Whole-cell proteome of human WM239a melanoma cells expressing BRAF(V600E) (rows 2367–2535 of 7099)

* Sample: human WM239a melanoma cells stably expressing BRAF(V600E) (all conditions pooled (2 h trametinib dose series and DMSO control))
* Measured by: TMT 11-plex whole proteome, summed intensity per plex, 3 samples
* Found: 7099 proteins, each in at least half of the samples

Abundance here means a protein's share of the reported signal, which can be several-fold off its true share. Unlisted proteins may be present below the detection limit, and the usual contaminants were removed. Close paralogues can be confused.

{"Rank": 2367, "Gene name": "CMTR1", "Protein id": "Q8N1G2", "Description": "Cap-specific mRNA (nucleoside-2'-O-)-methyltransferase 1", "Abundance (ppm)": 41, "Seen in": "3/3"}
{"Rank": 2368, "Gene name": "NDUFA2", "Protein id": "O43678", "Description": "NADH dehydrogenase [ubiquinone] 1 alpha subcomplex subunit 2", "Abundance (ppm)": 41, "Seen in": "3/3"}
{"Rank": 2369, "Gene name": "NOL7", "Protein id": "Q9UMY1", "Description": "U3 small nucleolar RNA-associated protein NOL7", "Abundance (ppm)": 41, "Seen in": "3/3"}
{"Rank": 2370, "Gene name": "RPA2", "Protein id": "P15927", "Description": "Replication protein A 32 kDa subunit", "Abundance (ppm)": 41, "Seen in": "3/3"}
{"Rank": 2371, "Gene name": "SQOR", "Protein id": "Q9Y6N5", "Description": "Sulfide:quinone oxidoreductase, mitochondrial", "Abundance (ppm)": 41, "Seen in": "3/3"}
{"Rank": 2372, "Gene name": "RTN3", "Protein id": "O95197", "Description": "Reticulon-3", "Abundance (ppm)": 41, "Seen in": "3/3"}
{"Rank": 2373, "Gene name": "RER1", "Protein id": "O15258", "Description": "Protein RER1", "Abundance (ppm)": 41, "Seen in": "3/3"}
{"Rank": 2374, "Gene name": "DMAC2L", "Protein id": "Q99766", "Description": "ATP synthase subunit s, mitochondrial", "Abundance (ppm)": 41, "Seen in": "3/3"}
{"Rank": 2375, "Gene name": "AAK1", "Protein id": "Q2M2I8", "Description": "AP2-associated protein kinase 1", "Abundance (ppm)": 41, "Seen in": "3/3"}
{"Rank": 2376, "Gene name": "MAIP1", "Protein id": "Q8WWC4", "Description": "m-AAA protease-interacting protein 1, mitochondrial", "Abundance (ppm)": 41, "Seen in": "3/3"}
{"Rank": 2377, "Gene name": "CD58", "Protein id": "P19256", "Description": "Lymphocyte function-associated antigen 3", "Abundance (ppm)": 41, "Seen in": "3/3"}
{"Rank": 2378, "Gene name": "TPD52", "Protein id": "P55327", "Description": "Tumor protein D52", "Abundance (ppm)": 41, "Seen in": "3/3"}
{"Rank": 2379, "Gene name": "LRRC40", "Protein id": "Q9H9A6", "Description": "Leucine-rich repeat-containing protein 40", "Abundance (ppm)": 41, "Seen in": "3/3"}
{"Rank": 2380, "Gene name": "EXOSC7", "Protein id": "Q15024", "Description": "Exosome complex component RRP42", "Abundance (ppm)": 41, "Seen in": "3/3"}
{"Rank": 2381, "Gene name": "UBE2S", "Protein id": "Q16763", "Description": "Ubiquitin-conjugating enzyme E2 S", "Abundance (ppm)": 41, "Seen in": "3/3"}
{"Rank": 2382, "Gene name": "NAA10", "Protein id": "P41227", "Description": "N-alpha-acetyltransferase 10", "Abundance (ppm)": 41, "Seen in": "3/3"}
{"Rank": 2383, "Gene name": "UBXN4", "Protein id": "Q92575", "Description": "UBX domain-containing protein 4", "Abundance (ppm)": 41, "Seen in": "3/3"}
{"Rank": 2384, "Gene name": "MRPL3", "Protein id": "P09001", "Description": "Large ribosomal subunit protein uL3m", "Abundance (ppm)": 41, "Seen in": "3/3"}
{"Rank": 2385, "Gene name": "RRP15", "Protein id": "Q9Y3B9", "Description": "RRP15-like protein", "Abundance (ppm)": 41, "Seen in": "3/3"}
{"Rank": 2386, "Gene name": "HSPA13", "Protein id": "P48723", "Description": "Heat shock 70 kDa protein 13", "Abundance (ppm)": 41, "Seen in": "3/3"}
{"Rank": 2387, "Gene name": "AGFG1", "Protein id": "P52594", "Description": "Arf-GAP domain and FG repeat-containing protein 1", "Abundance (ppm)": 41, "Seen in": "3/3"}
{"Rank": 2388, "Gene name": "PUS1", "Protein id": "Q9Y606", "Description": "Pseudouridylate synthase 1 homolog", "Abundance (ppm)": 41, "Seen in": "3/3"}
{"Rank": 2389, "Gene name": "MRPL45", "Protein id": "Q9BRJ2", "Description": "Large ribosomal subunit protein mL45", "Abundance (ppm)": 41, "Seen in": "3/3"}
{"Rank": 2390, "Gene name": "BMS1", "Protein id": "Q14692", "Description": "Ribosome biogenesis protein BMS1 homolog", "Abundance (ppm)": 41, "Seen in": "3/3"}
{"Rank": 2391, "Gene name": "MAP2K3", "Protein id": "P46734", "Description": "Dual specificity mitogen-activated protein kinase kinase 3", "Abundance (ppm)": 40, "Seen in": "3/3"}
{"Rank": 2392, "Gene name": "TPM2", "Protein id": "P07951", "Description": "Tropomyosin beta chain", "Abundance (ppm)": 40, "Seen in": "3/3"}
{"Rank": 2393, "Gene name": "PAK1IP1", "Protein id": "Q9NWT1", "Description": "p21-activated protein kinase-interacting protein 1", "Abundance (ppm)": 40, "Seen in": "3/3"}
{"Rank": 2394, "Gene name": "VAMP7", "Protein id": "P51809", "Description": "Vesicle-associated membrane protein 7", "Abundance (ppm)": 40, "Seen in": "3/3"}
{"Rank": 2395, "Gene name": "LSM6", "Protein id": "P62312", "Description": "U6 snRNA-associated Sm-like protein LSm6", "Abundance (ppm)": 40, "Seen in": "3/3"}
{"Rank": 2396, "Gene name": "ERAP1", "Protein id": "Q9NZ08", "Description": "Endoplasmic reticulum aminopeptidase 1", "Abundance (ppm)": 40, "Seen in": "3/3"}
{"Rank": 2397, "Gene name": "CNBP", "Protein id": "P62633", "Description": "CCHC-type zinc finger nucleic acid binding protein", "Abundance (ppm)": 40, "Seen in": "3/3"}
{"Rank": 2398, "Gene name": "POLB", "Protein id": "P06746", "Description": "DNA polymerase beta", "Abundance (ppm)": 40, "Seen in": "3/3"}
{"Rank": 2399, "Gene name": "PRPS1", "Protein id": "P60891", "Description": "Ribose-phosphate pyrophosphokinase 1", "Abundance (ppm)": 40, "Seen in": "3/3"}
{"Rank": 2400, "Gene name": "ATP6AP2", "Protein id": "O75787", "Description": "Renin receptor", "Abundance (ppm)": 40, "Seen in": "3/3"}
{"Rank": 2401, "Gene name": "DDI2", "Protein id": "Q5TDH0", "Description": "Protein DDI1 homolog 2", "Abundance (ppm)": 40, "Seen in": "3/3"}
{"Rank": 2402, "Gene name": "RMDN3", "Protein id": "Q96TC7", "Description": "Regulator of microtubule dynamics protein 3", "Abundance (ppm)": 40, "Seen in": "3/3"}
{"Rank": 2403, "Gene name": "POLG", "Protein id": "P54098", "Description": "DNA polymerase subunit gamma-1", "Abundance (ppm)": 40, "Seen in": "3/3"}
{"Rank": 2404, "Gene name": "PPIC", "Protein id": "P45877", "Description": "Peptidyl-prolyl cis-trans isomerase C", "Abundance (ppm)": 40, "Seen in": "3/3"}
{"Rank": 2405, "Gene name": "EPS15", "Protein id": "P42566", "Description": "Epidermal growth factor receptor substrate 15", "Abundance (ppm)": 40, "Seen in": "3/3"}
{"Rank": 2406, "Gene name": "DPP9", "Protein id": "Q86TI2", "Description": "Dipeptidyl peptidase 9", "Abundance (ppm)": 40, "Seen in": "3/3"}
{"Rank": 2407, "Gene name": "GTF3C4", "Protein id": "Q9UKN8", "Description": "General transcription factor 3C polypeptide 4", "Abundance (ppm)": 40, "Seen in": "3/3"}
{"Rank": 2408, "Gene name": "PSD3", "Protein id": "Q9NYI0", "Description": "PH and SEC7 domain-containing protein 3", "Abundance (ppm)": 40, "Seen in": "2/3"}
{"Rank": 2409, "Gene name": "GOLGA5", "Protein id": "Q8TBA6", "Description": "Golgin subfamily A member 5", "Abundance (ppm)": 40, "Seen in": "3/3"}
{"Rank": 2410, "Gene name": "ASL", "Protein id": "P04424", "Description": "Argininosuccinate lyase", "Abundance (ppm)": 40, "Seen in": "3/3"}
{"Rank": 2411, "Gene name": "PDLIM1", "Protein id": "O00151", "Description": "PDZ and LIM domain protein 1", "Abundance (ppm)": 40, "Seen in": "3/3"}
{"Rank": 2412, "Gene name": "ITM2B", "Protein id": "Q9Y287", "Description": "Integral membrane protein 2B", "Abundance (ppm)": 40, "Seen in": "3/3"}
{"Rank": 2413, "Gene name": "AQR", "Protein id": "O60306", "Description": "RNA helicase aquarius", "Abundance (ppm)": 40, "Seen in": "3/3"}
{"Rank": 2414, "Gene name": "MGST3", "Protein id": "O14880", "Description": "Glutathione S-transferase 3, mitochondrial", "Abundance (ppm)": 40, "Seen in": "3/3"}
{"Rank": 2415, "Gene name": "STRN4", "Protein id": "Q9NRL3", "Description": "Striatin-4", "Abundance (ppm)": 40, "Seen in": "3/3"}
{"Rank": 2416, "Gene name": "BBC3", "Protein id": "Q9BXH1", "Description": "Bcl-2-binding component 3, isoforms 1/2", "Abundance (ppm)": 40, "Seen in": "3/3"}
{"Rank": 2417, "Gene name": "DICER1", "Protein id": "Q9UPY3", "Description": "Endoribonuclease Dicer", "Abundance (ppm)": 40, "Seen in": "3/3"}
{"Rank": 2418, "Gene name": "PPM1F", "Protein id": "P49593", "Description": "Protein phosphatase 1F", "Abundance (ppm)": 40, "Seen in": "3/3"}
{"Rank": 2419, "Gene name": "CLASP1", "Protein id": "Q7Z460", "Description": "CLIP-associating protein 1", "Abundance (ppm)": 39, "Seen in": "3/3"}
{"Rank": 2420, "Gene name": "TAF15", "Protein id": "Q92804", "Description": "TATA-binding protein-associated factor 2N", "Abundance (ppm)": 39, "Seen in": "3/3"}
{"Rank": 2421, "Gene name": "NOL10", "Protein id": "Q9BSC4", "Description": "Nucleolar protein 10", "Abundance (ppm)": 39, "Seen in": "3/3"}
{"Rank": 2422, "Gene name": "ADK", "Protein id": "P55263", "Description": "Adenosine kinase", "Abundance (ppm)": 39, "Seen in": "3/3"}
{"Rank": 2423, "Gene name": "TRIM4", "Protein id": "Q9C037", "Description": "E3 ubiquitin-protein ligase TRIM4", "Abundance (ppm)": 39, "Seen in": "3/3"}
{"Rank": 2424, "Gene name": "GRWD1", "Protein id": "Q9BQ67", "Description": "Glutamate-rich WD repeat-containing protein 1", "Abundance (ppm)": 39, "Seen in": "3/3"}
{"Rank": 2425, "Gene name": "SLC25A4", "Protein id": "P12235", "Description": "ADP/ATP translocase 1", "Abundance (ppm)": 39, "Seen in": "3/3"}
{"Rank": 2426, "Gene name": "MRRF", "Protein id": "Q96E11", "Description": "Ribosome-recycling factor, mitochondrial", "Abundance (ppm)": 39, "Seen in": "3/3"}
{"Rank": 2427, "Gene name": "COG1", "Protein id": "Q8WTW3", "Description": "Conserved oligomeric Golgi complex subunit 1", "Abundance (ppm)": 39, "Seen in": "3/3"}
{"Rank": 2428, "Gene name": "GSTM2", "Protein id": "P28161", "Description": "Glutathione S-transferase Mu 2", "Abundance (ppm)": 39, "Seen in": "3/3"}
{"Rank": 2429, "Gene name": "TEX10", "Protein id": "Q9NXF1", "Description": "Testis-expressed protein 10", "Abundance (ppm)": 39, "Seen in": "3/3"}
{"Rank": 2430, "Gene name": "AHCTF1", "Protein id": "Q8WYP5", "Description": "Protein ELYS", "Abundance (ppm)": 39, "Seen in": "3/3"}
{"Rank": 2431, "Gene name": "C11orf68", "Protein id": "Q9H3H3", "Description": "UPF0696 protein C11orf68", "Abundance (ppm)": 39, "Seen in": "3/3"}
{"Rank": 2432, "Gene name": "PRKAA1", "Protein id": "Q13131", "Description": "5'-AMP-activated protein kinase catalytic subunit alpha-1", "Abundance (ppm)": 39, "Seen in": "3/3"}
{"Rank": 2433, "Gene name": "PITHD1", "Protein id": "Q9GZP4", "Description": "PITH domain-containing protein 1", "Abundance (ppm)": 39, "Seen in": "3/3"}
{"Rank": 2434, "Gene name": "ALG5", "Protein id": "Q9Y673", "Description": "Dolichyl-phosphate beta-glucosyltransferase", "Abundance (ppm)": 39, "Seen in": "3/3"}
{"Rank": 2435, "Gene name": "UBE2E3", "Protein id": "Q969T4", "Description": "Ubiquitin-conjugating enzyme E2 E3", "Abundance (ppm)": 39, "Seen in": "3/3"}
{"Rank": 2436, "Gene name": "SLC27A4", "Protein id": "Q6P1M0", "Description": "Long-chain fatty acid transport protein 4", "Abundance (ppm)": 39, "Seen in": "3/3"}
{"Rank": 2437, "Gene name": "SEC16A", "Protein id": "O15027", "Description": "Protein transport protein Sec16A", "Abundance (ppm)": 39, "Seen in": "3/3"}
{"Rank": 2438, "Gene name": "DDRGK1", "Protein id": "Q96HY6", "Description": "DDRGK domain-containing protein 1", "Abundance (ppm)": 39, "Seen in": "3/3"}
{"Rank": 2439, "Gene name": "FANCD2", "Protein id": "Q9BXW9", "Description": "Fanconi anemia group D2 protein", "Abundance (ppm)": 39, "Seen in": "3/3"}
{"Rank": 2440, "Gene name": "PRPF38B", "Protein id": "Q5VTL8", "Description": "Pre-mRNA-splicing factor 38B", "Abundance (ppm)": 39, "Seen in": "3/3"}
{"Rank": 2441, "Gene name": "ITSN2", "Protein id": "Q9NZM3", "Description": "Intersectin-2", "Abundance (ppm)": 39, "Seen in": "3/3"}
{"Rank": 2442, "Gene name": "ARMT1", "Protein id": "Q9H993", "Description": "Damage-control phosphatase ARMT1", "Abundance (ppm)": 39, "Seen in": "3/3"}
{"Rank": 2443, "Gene name": "HIP1", "Protein id": "O00291", "Description": "Huntingtin-interacting protein 1", "Abundance (ppm)": 39, "Seen in": "3/3"}
{"Rank": 2444, "Gene name": "ANKRD44", "Protein id": "Q8N8A2", "Description": "Serine/threonine-protein phosphatase 6 regulatory ankyrin repeat subunit B", "Abundance (ppm)": 39, "Seen in": "3/3"}
{"Rank": 2445, "Gene name": "ACO1", "Protein id": "P21399", "Description": "Cytoplasmic aconitate hydratase", "Abundance (ppm)": 39, "Seen in": "3/3"}
{"Rank": 2446, "Gene name": "HTATSF1", "Protein id": "O43719", "Description": "17S U2 SnRNP complex component HTATSF1", "Abundance (ppm)": 39, "Seen in": "3/3"}
{"Rank": 2447, "Gene name": "RNF114", "Protein id": "Q9Y508", "Description": "E3 ubiquitin-protein ligase RNF114", "Abundance (ppm)": 39, "Seen in": "3/3"}
{"Rank": 2448, "Gene name": "NID1", "Protein id": "P14543", "Description": "Nidogen-1", "Abundance (ppm)": 38, "Seen in": "3/3"}
{"Rank": 2449, "Gene name": "PNO1", "Protein id": "Q9NRX1", "Description": "RNA-binding protein PNO1", "Abundance (ppm)": 38, "Seen in": "3/3"}
{"Rank": 2450, "Gene name": "PHF6", "Protein id": "Q8IWS0", "Description": "PHD finger protein 6", "Abundance (ppm)": 38, "Seen in": "3/3"}
{"Rank": 2451, "Gene name": "PPWD1", "Protein id": "Q96BP3", "Description": "Peptidylprolyl isomerase domain and WD repeat-containing protein 1", "Abundance (ppm)": 38, "Seen in": "3/3"}
{"Rank": 2452, "Gene name": "SERF2", "Protein id": "P84101", "Description": "Small EDRK-rich factor 2", "Abundance (ppm)": 38, "Seen in": "3/3"}
{"Rank": 2453, "Gene name": "UTP6", "Protein id": "Q9NYH9", "Description": "U3 small nucleolar RNA-associated protein 6 homolog", "Abundance (ppm)": 38, "Seen in": "3/3"}
{"Rank": 2454, "Gene name": "ILKAP", "Protein id": "Q9H0C8", "Description": "Integrin-linked kinase-associated serine/threonine phosphatase 2C", "Abundance (ppm)": 38, "Seen in": "3/3"}
{"Rank": 2455, "Gene name": "ABCD1", "Protein id": "P33897", "Description": "ATP-binding cassette sub-family D member 1", "Abundance (ppm)": 38, "Seen in": "3/3"}
{"Rank": 2456, "Gene name": "ATP5MF", "Protein id": "P56134", "Description": "ATP synthase F(0) complex subunit f, mitochondrial", "Abundance (ppm)": 38, "Seen in": "3/3"}
{"Rank": 2457, "Gene name": "DDX10", "Protein id": "Q13206", "Description": "Probable ATP-dependent RNA helicase DDX10", "Abundance (ppm)": 38, "Seen in": "3/3"}
{"Rank": 2458, "Gene name": "GK/GK3", "Protein id": "P32189", "Description": "Glycerol kinase", "Abundance (ppm)": 38, "Seen in": "3/3"}
{"Rank": 2459, "Gene name": "WDR18", "Protein id": "Q9BV38", "Description": "WD repeat-containing protein 18", "Abundance (ppm)": 38, "Seen in": "3/3"}
{"Rank": 2460, "Gene name": "DIS3L2", "Protein id": "Q8IYB7", "Description": "DIS3-like exonuclease 2", "Abundance (ppm)": 38, "Seen in": "3/3"}
{"Rank": 2461, "Gene name": "FTO", "Protein id": "Q9C0B1", "Description": "Alpha-ketoglutarate-dependent dioxygenase FTO", "Abundance (ppm)": 38, "Seen in": "3/3"}
{"Rank": 2462, "Gene name": "TSPAN14", "Protein id": "Q8NG11", "Description": "Tetraspanin-14", "Abundance (ppm)": 38, "Seen in": "3/3"}
{"Rank": 2463, "Gene name": "TBC1D5", "Protein id": "Q92609", "Description": "TBC1 domain family member 5", "Abundance (ppm)": 38, "Seen in": "3/3"}
{"Rank": 2464, "Gene name": "GPKOW", "Protein id": "Q92917", "Description": "G-patch domain and KOW motifs-containing protein", "Abundance (ppm)": 38, "Seen in": "3/3"}
{"Rank": 2465, "Gene name": "MRPL50", "Protein id": "Q8N5N7", "Description": "Large ribosomal subunit protein mL50", "Abundance (ppm)": 38, "Seen in": "3/3"}
{"Rank": 2466, "Gene name": "TSEN34", "Protein id": "Q9BSV6", "Description": "tRNA-splicing endonuclease subunit Sen34", "Abundance (ppm)": 38, "Seen in": "3/3"}
{"Rank": 2467, "Gene name": "BCS1L", "Protein id": "Q9Y276", "Description": "Mitochondrial chaperone BCS1", "Abundance (ppm)": 38, "Seen in": "3/3"}
{"Rank": 2468, "Gene name": "TMSB10", "Protein id": "P63313", "Description": "Thymosin beta-10", "Abundance (ppm)": 38, "Seen in": "3/3"}
{"Rank": 2469, "Gene name": "PHF10", "Protein id": "Q8WUB8", "Description": "PHD finger protein 10", "Abundance (ppm)": 38, "Seen in": "3/3"}
{"Rank": 2470, "Gene name": "MRPS25", "Protein id": "P82663", "Description": "Small ribosomal subunit protein mS25", "Abundance (ppm)": 38, "Seen in": "3/3"}
{"Rank": 2471, "Gene name": "SPTLC1", "Protein id": "O15269", "Description": "Serine palmitoyltransferase 1", "Abundance (ppm)": 38, "Seen in": "3/3"}
{"Rank": 2472, "Gene name": "ACP5", "Protein id": "P13686", "Description": "Tartrate-resistant acid phosphatase type 5", "Abundance (ppm)": 38, "Seen in": "3/3"}
{"Rank": 2473, "Gene name": "ATG7", "Protein id": "O95352", "Description": "Ubiquitin-like modifier-activating enzyme ATG7", "Abundance (ppm)": 38, "Seen in": "3/3"}
{"Rank": 2474, "Gene name": "MRPS26", "Protein id": "Q9BYN8", "Description": "Small ribosomal subunit protein mS26", "Abundance (ppm)": 38, "Seen in": "3/3"}
{"Rank": 2475, "Gene name": "EIF4A2", "Protein id": "Q14240", "Description": "Eukaryotic initiation factor 4A-II", "Abundance (ppm)": 38, "Seen in": "3/3"}
{"Rank": 2476, "Gene name": "MICAL3", "Protein id": "Q7RTP6", "Description": "[F-actin]-monooxygenase MICAL3", "Abundance (ppm)": 38, "Seen in": "3/3"}
{"Rank": 2477, "Gene name": "YME1L1", "Protein id": "Q96TA2", "Description": "ATP-dependent zinc metalloprotease YME1L1", "Abundance (ppm)": 38, "Seen in": "3/3"}
{"Rank": 2478, "Gene name": "SNX17", "Protein id": "Q15036", "Description": "Sorting nexin-17", "Abundance (ppm)": 38, "Seen in": "3/3"}
{"Rank": 2479, "Gene name": "RAB27A", "Protein id": "P51159", "Description": "Ras-related protein Rab-27A", "Abundance (ppm)": 38, "Seen in": "3/3"}
{"Rank": 2480, "Gene name": "CERT1", "Protein id": "Q9Y5P4", "Description": "Ceramide transfer protein", "Abundance (ppm)": 38, "Seen in": "3/3"}
{"Rank": 2481, "Gene name": "MEPCE", "Protein id": "Q7L2J0", "Description": "7SK snRNA methylphosphate capping enzyme", "Abundance (ppm)": 38, "Seen in": "3/3"}
{"Rank": 2482, "Gene name": "ARHGAP35", "Protein id": "Q9NRY4", "Description": "Rho GTPase-activating protein 35", "Abundance (ppm)": 38, "Seen in": "3/3"}
{"Rank": 2483, "Gene name": "ZDHHC20", "Protein id": "Q5W0Z9", "Description": "Palmitoyltransferase ZDHHC20", "Abundance (ppm)": 38, "Seen in": "3/3"}
{"Rank": 2484, "Gene name": "GYS1", "Protein id": "P13807", "Description": "Glycogen [starch] synthase, muscle", "Abundance (ppm)": 38, "Seen in": "3/3"}
{"Rank": 2485, "Gene name": "PPP1R7", "Protein id": "Q15435", "Description": "Protein phosphatase 1 regulatory subunit 7", "Abundance (ppm)": 38, "Seen in": "3/3"}
{"Rank": 2486, "Gene name": "PACSIN3", "Protein id": "Q9UKS6", "Description": "Protein kinase C and casein kinase substrate in neurons protein 3", "Abundance (ppm)": 37, "Seen in": "3/3"}
{"Rank": 2487, "Gene name": "EMC2", "Protein id": "Q15006", "Description": "ER membrane protein complex subunit 2", "Abundance (ppm)": 37, "Seen in": "3/3"}
{"Rank": 2488, "Gene name": "KDM3B", "Protein id": "Q7LBC6", "Description": "Lysine-specific demethylase 3B", "Abundance (ppm)": 37, "Seen in": "3/3"}
{"Rank": 2489, "Gene name": "FAM162A", "Protein id": "Q96A26", "Description": "Protein FAM162A", "Abundance (ppm)": 37, "Seen in": "3/3"}
{"Rank": 2490, "Gene name": "GULP1", "Protein id": "Q9UBP9", "Description": "PTB domain-containing engulfment adapter protein 1", "Abundance (ppm)": 37, "Seen in": "3/3"}
{"Rank": 2491, "Gene name": "MORF4L2", "Protein id": "Q15014", "Description": "Mortality factor 4-like protein 2", "Abundance (ppm)": 37, "Seen in": "3/3"}
{"Rank": 2492, "Gene name": "CLIP2", "Protein id": "Q9UDT6", "Description": "CAP-Gly domain-containing linker protein 2", "Abundance (ppm)": 37, "Seen in": "3/3"}
{"Rank": 2493, "Gene name": "SNX8", "Protein id": "Q9Y5X2", "Description": "Sorting nexin-8", "Abundance (ppm)": 37, "Seen in": "3/3"}
{"Rank": 2494, "Gene name": "LIG3", "Protein id": "P49916", "Description": "DNA ligase 3", "Abundance (ppm)": 37, "Seen in": "3/3"}
{"Rank": 2495, "Gene name": "MAP2", "Protein id": "P11137", "Description": "Microtubule-associated protein 2", "Abundance (ppm)": 37, "Seen in": "3/3"}
{"Rank": 2496, "Gene name": "SUMO1", "Protein id": "P63165", "Description": "Small ubiquitin-related modifier 1", "Abundance (ppm)": 37, "Seen in": "3/3"}
{"Rank": 2497, "Gene name": "EDC3", "Protein id": "Q96F86", "Description": "Enhancer of mRNA-decapping protein 3", "Abundance (ppm)": 37, "Seen in": "3/3"}
{"Rank": 2498, "Gene name": "LAMTOR5", "Protein id": "O43504", "Description": "Ragulator complex protein LAMTOR5", "Abundance (ppm)": 37, "Seen in": "3/3"}
{"Rank": 2499, "Gene name": "ENO3", "Protein id": "P13929", "Description": "Beta-enolase", "Abundance (ppm)": 37, "Seen in": "3/3"}
{"Rank": 2500, "Gene name": "PRCP", "Protein id": "P42785", "Description": "Lysosomal Pro-X carboxypeptidase", "Abundance (ppm)": 37, "Seen in": "3/3"}
{"Rank": 2501, "Gene name": "ANAPC7", "Protein id": "Q9UJX3", "Description": "Anaphase-promoting complex subunit 7", "Abundance (ppm)": 37, "Seen in": "3/3"}
{"Rank": 2502, "Gene name": "BCHE", "Protein id": "P06276", "Description": "Cholinesterase", "Abundance (ppm)": 37, "Seen in": "3/3"}
{"Rank": 2503, "Gene name": "SYNE1", "Protein id": "Q8NF91", "Description": "Nesprin-1", "Abundance (ppm)": 37, "Seen in": "3/3"}
{"Rank": 2504, "Gene name": "DTD1", "Protein id": "Q8TEA8", "Description": "D-aminoacyl-tRNA deacylase 1", "Abundance (ppm)": 37, "Seen in": "3/3"}
{"Rank": 2505, "Gene name": "EXOC1", "Protein id": "Q9NV70", "Description": "Exocyst complex component 1", "Abundance (ppm)": 37, "Seen in": "3/3"}
{"Rank": 2506, "Gene name": "PPP1R8", "Protein id": "Q12972", "Description": "Nuclear inhibitor of protein phosphatase 1", "Abundance (ppm)": 37, "Seen in": "3/3"}
{"Rank": 2507, "Gene name": "RTF1", "Protein id": "Q92541", "Description": "RNA polymerase-associated protein RTF1 homolog", "Abundance (ppm)": 37, "Seen in": "3/3"}
{"Rank": 2508, "Gene name": "ZC3HAV1L", "Protein id": "Q96H79", "Description": "Zinc finger CCCH-type antiviral protein 1-like", "Abundance (ppm)": 37, "Seen in": "3/3"}
{"Rank": 2509, "Gene name": "PPAN", "Protein id": "Q9NQ55", "Description": "Suppressor of SWI4 1 homolog", "Abundance (ppm)": 37, "Seen in": "3/3"}
{"Rank": 2510, "Gene name": "FKBP15", "Protein id": "Q5T1M5", "Description": "FK506-binding protein 15", "Abundance (ppm)": 37, "Seen in": "3/3"}
{"Rank": 2511, "Gene name": "PPIP5K2", "Protein id": "O43314", "Description": "Inositol hexakisphosphate and diphosphoinositol-pentakisphosphate kinase 2", "Abundance (ppm)": 37, "Seen in": "3/3"}
{"Rank": 2512, "Gene name": "LANCL2", "Protein id": "Q9NS86", "Description": "LanC-like protein 2", "Abundance (ppm)": 37, "Seen in": "3/3"}
{"Rank": 2513, "Gene name": "HMCN1", "Protein id": "Q96RW7", "Description": "Hemicentin-1", "Abundance (ppm)": 37, "Seen in": "3/3"}
{"Rank": 2514, "Gene name": "METTL9", "Protein id": "Q9H1A3", "Description": "Protein-L-histidine N-pros-methyltransferase", "Abundance (ppm)": 37, "Seen in": "3/3"}
{"Rank": 2515, "Gene name": "SEH1L", "Protein id": "Q96EE3", "Description": "Nucleoporin SEH1", "Abundance (ppm)": 37, "Seen in": "3/3"}
{"Rank": 2516, "Gene name": "AGO2", "Protein id": "Q9UKV8", "Description": "Protein argonaute-2", "Abundance (ppm)": 37, "Seen in": "3/3"}
{"Rank": 2517, "Gene name": "SCAF4", "Protein id": "O95104", "Description": "SR-related and CTD-associated factor 4", "Abundance (ppm)": 37, "Seen in": "3/3"}
{"Rank": 2518, "Gene name": "FNDC3B", "Protein id": "Q53EP0", "Description": "Fibronectin type III domain-containing protein 3B", "Abundance (ppm)": 37, "Seen in": "3/3"}
{"Rank": 2519, "Gene name": "TBK1", "Protein id": "Q9UHD2", "Description": "Serine/threonine-protein kinase TBK1", "Abundance (ppm)": 37, "Seen in": "3/3"}
{"Rank": 2520, "Gene name": "TRMT5", "Protein id": "Q32P41", "Description": "tRNA (guanine(37)-N(1))-methyltransferase", "Abundance (ppm)": 36, "Seen in": "3/3"}
{"Rank": 2521, "Gene name": "MRI1", "Protein id": "Q9BV20", "Description": "Methylthioribose-1-phosphate isomerase", "Abundance (ppm)": 36, "Seen in": "3/3"}
{"Rank": 2522, "Gene name": "CRNKL1", "Protein id": "Q9BZJ0", "Description": "Crooked neck-like protein 1", "Abundance (ppm)": 36, "Seen in": "3/3"}
{"Rank": 2523, "Gene name": "BCL2L13", "Protein id": "Q9BXK5", "Description": "Bcl-2-like protein 13", "Abundance (ppm)": 36, "Seen in": "3/3"}
{"Rank": 2524, "Gene name": "MRPS11", "Protein id": "P82912", "Description": "Small ribosomal subunit protein uS11m", "Abundance (ppm)": 36, "Seen in": "3/3"}
{"Rank": 2525, "Gene name": "ARHGEF7", "Protein id": "Q14155", "Description": "Rho guanine nucleotide exchange factor 7", "Abundance (ppm)": 36, "Seen in": "3/3"}
{"Rank": 2526, "Gene name": "STAG1", "Protein id": "Q8WVM7", "Description": "Cohesin subunit SA-1", "Abundance (ppm)": 36, "Seen in": "3/3"}
{"Rank": 2527, "Gene name": "TGOLN2", "Protein id": "O43493", "Description": "Trans-Golgi network integral membrane protein 2", "Abundance (ppm)": 36, "Seen in": "3/3"}
{"Rank": 2528, "Gene name": "FNBP1L", "Protein id": "Q5T0N5", "Description": "Formin-binding protein 1-like", "Abundance (ppm)": 36, "Seen in": "3/3"}
{"Rank": 2529, "Gene name": "ERGIC3", "Protein id": "Q9Y282", "Description": "Endoplasmic reticulum-Golgi intermediate compartment protein 3", "Abundance (ppm)": 36, "Seen in": "3/3"}
{"Rank": 2530, "Gene name": "SMNDC1", "Protein id": "O75940", "Description": "Survival of motor neuron-related-splicing factor 30", "Abundance (ppm)": 36, "Seen in": "3/3"}
{"Rank": 2531, "Gene name": "REV3L", "Protein id": "O60673", "Description": "DNA polymerase zeta catalytic subunit", "Abundance (ppm)": 36, "Seen in": "2/3"}
{"Rank": 2532, "Gene name": "TSC22D4", "Protein id": "Q9Y3Q8", "Description": "TSC22 domain family protein 4", "Abundance (ppm)": 36, "Seen in": "3/3"}
{"Rank": 2533, "Gene name": "FBXO7", "Protein id": "Q9Y3I1", "Description": "F-box only protein 7", "Abundance (ppm)": 36, "Seen in": "3/3"}
{"Rank": 2534, "Gene name": "GTPBP10", "Protein id": "A4D1E9", "Description": "GTP-binding protein 10", "Abundance (ppm)": 36, "Seen in": "3/3"}
{"Rank": 2535, "Gene name": "PCYT1A", "Protein id": "P49585", "Description": "Choline-phosphate cytidylyltransferase A", "Abundance (ppm)": 36, "Seen in": "3/3"}